## Streptococcus pneumoniae tuf (Elongation factor Tu) [Q04N79]

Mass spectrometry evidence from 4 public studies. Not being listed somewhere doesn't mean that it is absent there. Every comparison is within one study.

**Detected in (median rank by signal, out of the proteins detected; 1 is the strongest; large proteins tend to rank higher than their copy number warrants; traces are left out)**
• cultured cells	rank 2 of 1200 (2 studies, 2 to 3)

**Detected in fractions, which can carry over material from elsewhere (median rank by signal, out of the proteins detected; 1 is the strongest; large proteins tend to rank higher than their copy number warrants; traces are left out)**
• cultured cells, cell surface	rank 7 of 150 (1 study)
• cultured cells, extracellular vesicles	rank 15 of 660 (1 study)